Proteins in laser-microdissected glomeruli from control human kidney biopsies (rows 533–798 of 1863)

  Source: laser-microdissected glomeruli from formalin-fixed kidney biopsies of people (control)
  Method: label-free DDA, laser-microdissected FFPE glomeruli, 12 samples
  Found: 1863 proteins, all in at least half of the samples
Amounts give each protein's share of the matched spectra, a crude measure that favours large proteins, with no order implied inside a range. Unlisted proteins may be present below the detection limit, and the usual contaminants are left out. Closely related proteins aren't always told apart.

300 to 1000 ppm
gene,protein
ACAA2,"3-ketoacyl-CoA thiolase, mitochondrial"
ACADM,"Medium-chain specific acyl-CoA dehydrogenase, mitochondrial"
ACTR1B,Beta-centractin
AGT,Angiotensinogen
AHCY,Adenosylhomocysteinase
AIF1,Allograft inflammatory factor 1
AIFM1,"Apoptosis-inducing factor 1, mitochondrial"
AK1/AK5,Adenylate kinase isoenzyme 1
AP2M1,AP-2 complex subunit mu
APEX1,DNA repair nuclease/redox regulator APEX1
APOH,Beta-2-glycoprotein 1
APPL1,DCC-interacting protein 13-alpha
APRT,Adenine phosphoribosyltransferase
AQP1,Aquaporin-1
ARF6,ADP-ribosylation factor 6
ARHGDIB,Rho GDP-dissociation inhibitor 2
ARPC4,Actin-related protein 2/3 complex subunit 4
ATP1B1,Sodium/potassium-transporting ATPase subunit beta-1
ATP5F1C,"ATP synthase F(1) complex subunit gamma, mitochondrial"
ATP5PD,"ATP synthase peripheral stalk subunit d, mitochondrial"
AZGP1,Zinc-alpha-2-glycoprotein
BANF1,Barrier-to-autointegration factor
C11orf54,Ester hydrolase C11orf54
CAVIN1,Caveolae-associated protein 1
CAVIN2,Caveolae-associated protein 2
CDH13,Cadherin-13
CFB,Complement factor B
CLTB,Clathrin light chain B
CMBL,Carboxymethylenebutenolidase homolog
CNN2,Calponin-2
COL1A1,Collagen alpha-1(I) chain
COMT,Catechol O-methyltransferase
COPB1,Coatomer subunit beta
COTL1,Coactosin-like protein
CPNE3/CPNE6/CPNE4/…,Copine-3
CRYL1,Lambda-crystallin homolog
CSTB,Cystatin-B
CTNNB1,Catenin beta-1
CYB5A,Cytochrome b5
CYB5R1,NADH-cytochrome b5 reductase 1
DBN1,Drebrin
DCXR,L-xylulose reductase
DDOST,Dolichyl-diphosphooligosaccharide--protein glycosyltransferase 48 kDa subunit
DDX5,Probable ATP-dependent RNA helicase DDX5
DECR1,"2,4-dienoyl-CoA reductase [(3E)-enoyl-CoA-producing], mitochondrial"
DLAT,"Dihydrolipoyllysine-residue acetyltransferase component of pyruvate dehydrogenase complex, mitochondrial"
DLST,"Dihydrolipoyllysine-residue succinyltransferase component of 2-oxoglutarate dehydrogenase complex, mitochondrial"
DYNC1I2,Cytoplasmic dynein 1 intermediate chain 2
ECI1,"Enoyl-CoA delta isomerase 1, mitochondrial"
EEF1D,Elongation factor 1-delta
EFHD1,EF-hand domain-containing protein D1
EMD,Emerin
EML1,Echinoderm microtubule-associated protein-like 1
ENG,Endoglin
EPB41L5,Band 4.1-like protein 5
ERP44,Endoplasmic reticulum resident protein 44
ESYT2,Extended synaptotagmin-2
ETFA,"Electron transfer flavoprotein subunit alpha, mitochondrial"
ETFB,Electron transfer flavoprotein subunit beta
EVA1B,Protein eva-1 homolog B
FABP5P3/FABP5,Putative fatty acid-binding protein 5-like protein 3
FAH,Fumarylacetoacetase
FH,"Fumarate hydratase, mitochondrial"
FHL3,Four and a half LIM domains protein 3
FLOT1,Flotillin-1
FLOT2,Flotillin-2
FTH1,Ferritin heavy chain
FTL,Ferritin light chain
FUBP1,Far upstream element-binding protein 1
FUS,RNA-binding protein FUS
GNB2,Guanine nucleotide-binding protein G(I)/G(S)/G(T) subunit beta-2
GPHN,Gephyrin
GPX3,Glutathione peroxidase 3
GSTM3,Glutathione S-transferase Mu 3
GSTO1,Glutathione S-transferase omega-1
H1-10,Histone H1.10
H2AC20/H2AC18,Histone H2A type 2-C
H3-7,Histone H3-7
HADH,"Hydroxyacyl-coenzyme A dehydrogenase, mitochondrial"
HDGF,Hepatoma-derived growth factor
HDLBP,Vigilin
HINT1,Adenosine 5'-monophosphoramidase HINT1
HLA-DRA/HLA-DQA2,"HLA class II histocompatibility antigen, DR alpha chain"
HLA-DRB1,"HLA class II histocompatibility antigen, DRB1 beta chain"
HNRNPA0,Heterogeneous nuclear ribonucleoprotein A0
HNRNPD,Heterogeneous nuclear ribonucleoprotein D0
HNRNPH3,Heterogeneous nuclear ribonucleoprotein H3
HNRNPUL2,Heterogeneous nuclear ribonucleoprotein U-like protein 2
HSD17B12,Very-long-chain 3-oxoacyl-CoA reductase
HSPA2,Heat shock-related 70 kDa protein 2
IGHG2,Immunoglobulin heavy constant gamma 2
LAMA2,Laminin subunit alpha-2
LAMB1,Laminin subunit beta-1
LAMP1,Lysosome-associated membrane glycoprotein 1
LIN7B/LIN7C,Protein lin-7 homolog B
LMNB1,Lamin-B1
LRRC47,Leucine-rich repeat-containing protein 47
LTA4H,Leukotriene A-4 hydrolase
MAP6,Microtubule-associated protein 6
MAPK3/MAPK4/MAPK6,Mitogen-activated protein kinase 3
MYL9,Myosin regulatory light polypeptide 9
MYO6,Unconventional myosin-VI
NAP1L4,Nucleosome assembly protein 1-like 4
NAPA/NAPB,Alpha-soluble NSF attachment protein
NDUFA9,"NADH dehydrogenase [ubiquinone] 1 alpha subcomplex subunit 9, mitochondrial"
NIBAN2,Protein Niban 2
PA2G4,Proliferation-associated protein 2G4
PAFAH1B1,Platelet-activating factor acetylhydrolase IB subunit beta
PALM2AKAP2,PALM2-AKAP2 fusion protein
PAPLN,Papilin
PCBP2,Poly(rC)-binding protein 2
PDGFRB,Platelet-derived growth factor receptor beta
PDHB,"Pyruvate dehydrogenase E1 component subunit beta, mitochondrial"
PEPD,Xaa-Pro dipeptidase
PHPT1,14 kDa phosphohistidine phosphatase
POSTN,Periostin
POTEF/ACTB,POTE ankyrin domain family member F
PPA1,Inorganic pyrophosphatase
PPM1F,Protein phosphatase 1F
PRDX3,"Thioredoxin-dependent peroxide reductase, mitochondrial"
PRDX5,"Peroxiredoxin-5, mitochondrial"
PRKAR2B,cAMP-dependent protein kinase type II-beta regulatory subunit
PRKCSH,Glucosidase 2 subunit beta
PSAP,Prosaposin
PSMA3,Proteasome subunit alpha type-3
PSMA6,Proteasome subunit alpha type-6
PSMA7/PSMA8,Proteasome subunit alpha type-7
PSMB1,Proteasome subunit beta type-1
PSMB2,Proteasome subunit beta type-2
PSMC4,26S proteasome regulatory subunit 6B
PSME2,Proteasome activator complex subunit 2
PTGR1,Prostaglandin reductase 1
PURA,Transcriptional activator protein Pur-alpha
RAB14,Ras-related protein Rab-14
RAB21,Ras-related protein Rab-21
RAB2A/RAB2B,Ras-related protein Rab-2A
RAB6A/RAB39A/RAB6B,Ras-related protein Rab-6A
RAC3/RAC1,Ras-related C3 botulinum toxin substrate 3
RALY,RNA-binding protein Raly
RBM3,RNA-binding protein 3
RPL10A,Large ribosomal subunit protein uL1
RPL12,Large ribosomal subunit protein uL11
RPL13,Large ribosomal subunit protein eL13
RPL15,Large ribosomal subunit protein eL15
RPL18,Large ribosomal subunit protein eL18
RPL5,Large ribosomal subunit protein uL18
RPL7A,Large ribosomal subunit protein eL8
RPL8,Large ribosomal subunit protein uL2
RPL9,Large ribosomal subunit protein uL6
RPLP2,Large ribosomal subunit protein P2
RPS11,Small ribosomal subunit protein uS17
RPS15A,Small ribosomal subunit protein uS8
RPS17,Small ribosomal subunit protein eS17
RPS19,Small ribosomal subunit protein eS19
RPS6,Small ribosomal subunit protein eS6
RPS7,Small ribosomal subunit protein eS7
RPS9,Small ribosomal subunit protein uS4
S100A11,Protein S100-A11
S100A8,Protein S100-A8
SCARB2,Lysosome membrane protein 2
SEC23A,Protein transport protein Sec23A
SEC31A,Protein transport protein Sec31A
SERPINA3,Alpha-1-antichymotrypsin
SETSIP/SET,Protein SETSIP
SFXN3,Sideroflexin-3
SLC25A11,Mitochondrial 2-oxoglutarate/malate carrier protein
SLCO2A1,Solute carrier organic anion transporter family member 2A1
SNX1,Sorting nexin-1
SOD1,Superoxide dismutase [Cu-Zn]
SOD2,"Superoxide dismutase [Mn], mitochondrial"
SPTB,"Spectrin beta chain, erythrocytic"
SRSF1,Serine/arginine-rich splicing factor 1
ST13/ST13P4/ST13P5,Hsc70-interacting protein
STX7,Syntaxin-7
SUCLG1,"Succinate--CoA ligase [ADP/GDP-forming] subunit alpha, mitochondrial"
SUN1,SUN domain-containing protein 1
SYNE1,Nesprin-1
TPD52,Tumor protein D52
TPD52L2,Tumor protein D54
TPM1,Tropomyosin alpha-1 chain
TRIP6,Thyroid receptor-interacting protein 6
TUBA1B/TUBA4B,Tubulin alpha-1B chain
TUBB6,Tubulin beta-6 chain
TXN,Thioredoxin
TXNDC5,Thioredoxin domain-containing protein 5
UGP2,UTP--glucose-1-phosphate uridylyltransferase
UQCRFS1P1/UQCRFS1,Putative cytochrome b-c1 complex subunit Rieske-like protein 1
VAMP1/VAMP3,Vesicle-associated membrane protein 1
VARS1,Valine--tRNA ligase
VASP,Vasodilator-stimulated phosphoprotein
WASL,Actin nucleation-promoting factor WASL
YWHAH,14-3-3 protein eta

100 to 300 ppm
gene,name
AHSG,Alpha-2-HS-glycoprotein
AKR7A2,Aflatoxin B1 aldehyde reductase member 2
ANP32CP/ANP32D/ANP32A,Putative uncharacterized protein ANP32CP
ARL8B,ADP-ribosylation factor-like protein 8B
ATP2B4,Plasma membrane calcium-transporting ATPase 4
BDH2,Dehydrogenase/reductase SDR family member 6
C6,Complement component C6
C8A,Complement component C8 alpha chain
CD59,CD59 glycoprotein
CDC37,Hsp90 co-chaperone Cdc37
CFHR5,Complement factor H-related protein 5
CIRBP,Cold-inducible RNA-binding protein
CLTA,Clathrin light chain A
COL1A2,Collagen alpha-2(I) chain
CPNE1,Copine-1
EEA1,Early endosome antigen 1
EIF3A,Eukaryotic translation initiation factor 3 subunit A
ENDOD1,Endonuclease domain-containing 1 protein
EPN1,Epsin-1
EPRS1,Bifunctional glutamate/proline--tRNA ligase
FGF1,Fibroblast growth factor 1
FKBP1A/FKBP1C,Peptidyl-prolyl cis-trans isomerase FKBP1A
GALK1,Galactokinase
GAS2,Growth arrest-specific protein 2
GLOD4,Glyoxalase domain-containing protein 4
GOLIM4,Golgi integral membrane protein 4
GPX1,Glutathione peroxidase 1
GSS,Glutathione synthetase
HRG,Histidine-rich glycoprotein
IDH3A,"Isocitrate dehydrogenase [NAD] subunit alpha, mitochondrial"
INHBE,Inhibin beta E chain
ITGB3,Integrin beta-3
ITIH1,Inter-alpha-trypsin inhibitor heavy chain H1
KLC1/KLC4,Kinesin light chain 1
LIMD2/LIMA1,LIM domain-containing protein 2
LIMS1,LIM and senescent cell antigen-like-containing domain protein 1
LYZ,Lysozyme C
NIT2,Omega-amidase NIT2
NSFL1C,NSFL1 cofactor p47
PAWR/PPP1R9A,PRKC apoptosis WT1 regulator protein
PDHA1/PDHA2,"Pyruvate dehydrogenase E1 component subunit alpha, somatic form, mitochondrial"
PEA15,Astrocytic phosphoprotein PEA-15
PGRMC1,Membrane-associated progesterone receptor component 1
PLCD1/PLCH1,"1-phosphatidylinositol 4,5-bisphosphate phosphodiesterase delta-1"
PMP2/FABP4,Myelin P2 protein
PSMA5,Proteasome subunit alpha type-5
PSMC1,26S proteasome regulatory subunit 4
PSMC3,26S proteasome regulatory subunit 6A
PXN,Paxillin
QDPR,Dihydropteridine reductase
RASIP1,Ras-interacting protein 1
REEP5,Receptor expression-enhancing protein 5
RPL10/RPL10L,Large ribosomal subunit protein uL16
RPL14,Large ribosomal subunit protein eL14
RPL23A,Large ribosomal subunit protein uL23
RPN2,Dolichyl-diphosphooligosaccharide--protein glycosyltransferase subunit 2
RPS13,Small ribosomal subunit protein uS15
RPS16,Small ribosomal subunit protein uS9
RPS18,Small ribosomal subunit protein uS13
SBSPON,Somatomedin-B and thrombospondin type-1 domain-containing protein
SEC22B,Vesicle-trafficking protein SEC22b
SLC25A6,ADP/ATP translocase 3
SNTB2,Beta-2-syntrophin
SRSF7,Serine/arginine-rich splicing factor 7
STAT3,Signal transducer and activator of transcription 3
TARDBP,TAR DNA-binding protein 43
THSD7A,Thrombospondin type-1 domain-containing protein 7A
TPM3,Tropomyosin alpha-3 chain
TYRO3,Tyrosine-protein kinase receptor TYRO3
UGGT1,UDP-glucose:glycoprotein glucosyltransferase 1
VAPA,Vesicle-associated membrane protein-associated protein A
VPS26A,Vacuolar protein sorting-associated protein 26A
VWF,von Willebrand factor
XPO1,Exportin-1